**ccoP2 Cbb3-type cytochrome c oxidase subunit, Pseudomonas aeruginosa**

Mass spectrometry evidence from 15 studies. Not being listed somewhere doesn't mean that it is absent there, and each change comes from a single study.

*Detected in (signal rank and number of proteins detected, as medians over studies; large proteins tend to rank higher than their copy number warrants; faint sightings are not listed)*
• cultured cells (Pseudomonas aeruginosa with Pseudomonas phage WCHPA-P1)  rank 86 of 3400 (1 study)
• cultured cells (Pseudomonas aeruginosa with Pseudomonas phage phiKZ)  rank 500 of 3300 (1 study)
• cultured cells  rank 720 of 2800 (11 studies, middle half 540 to 970)
• intracellular in epithelial cells (Pseudomonas aeruginosa with Homo sapiens)  rank 1400 of 4200 (1 study)

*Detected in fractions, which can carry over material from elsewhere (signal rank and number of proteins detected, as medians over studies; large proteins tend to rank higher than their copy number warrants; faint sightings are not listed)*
• cultured cells, extracellular vesicles  rank 300 of 1500 (2 studies, 240 to 350)

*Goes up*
• carbenicillin (4 h) vs untreated 4 h control — Pseudomonas aeruginosa clinical isolate LESB58 grown in cation-adjusted Mueller-Hinton broth — 2x (n=4)
• oxaborole-resistant mutant 5 vs wild type — Pseudomonas aeruginosa cultured in LB medium to early stationary phase — 1.6x (n=4)
• oxaborole-resistant mutant 7 vs wild type — Pseudomonas aeruginosa cultured in LB medium to early stationary phase — 2x (n=4)
• oxaborole-resistant mutant 10 vs wild type — Pseudomonas aeruginosa cultured in LB medium to early stationary phase — 1.6x (n=4)
• oxaborole-resistant mutant 11 vs wild type — Pseudomonas aeruginosa cultured in LB medium to early stationary phase — 1.9x (n=4)

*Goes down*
• piperacillin (4 h) vs untreated 4 h control — Pseudomonas aeruginosa clinical isolate LESB58 grown in cation-adjusted Mueller-Hinton broth — 1.5x (n=4)

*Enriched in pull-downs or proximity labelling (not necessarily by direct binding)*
• heme probe IW02 vs DMSO — probe-labelled, biotin-enriched proteins from Pseudomonas aeruginosa PAO1 cells — 32x (n=4)
• heme probe IW28 vs DMSO — probe-labelled, biotin-enriched proteins from Pseudomonas aeruginosa PAO1 cells — 16x (n=4)